ALYREF, Aly/REF export factor, Gallus gallus

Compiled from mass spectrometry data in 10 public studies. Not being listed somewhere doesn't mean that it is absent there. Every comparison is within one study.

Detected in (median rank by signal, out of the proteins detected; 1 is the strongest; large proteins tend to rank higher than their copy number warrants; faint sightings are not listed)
• chondrogenic micromass culture | #140 of 5900 (1 study)
• midbrain | #210 of 5800 (1 study)
• DT40 cells | #410 of 5100 (2 studies, 320 to 500)
• bursa of Fabricius (Gallus gallus with Reticuloendotheliosis virus) | #600 of 5600 (1 study)
• brain | #1000 of 6300 (1 study)
• liver | #1000 of 5300 (1 study)
• embryonic fibroblasts | #710 of 2300 (1 study)
• skeletal muscle | #720 of 1000 (1 study)

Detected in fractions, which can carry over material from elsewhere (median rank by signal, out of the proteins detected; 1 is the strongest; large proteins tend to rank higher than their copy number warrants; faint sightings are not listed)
• DT40 cells, chromatin | #200 of 4200 (1 study)

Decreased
• day 15 vs day 1 of chondrogenic culture — chondrogenic micromass cultures from chicken embryonic limb bud chondroprogenitor cells — 1.6-fold (n=3)

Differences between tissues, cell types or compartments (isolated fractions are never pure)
• migrasomes (collagen) vs cell body — Gallus gallus embryo cells — 2.9-fold lower (n=3)
• migrasomes (trypsin) vs cell body — Gallus gallus embryo cells — 2.3-fold lower (n=2)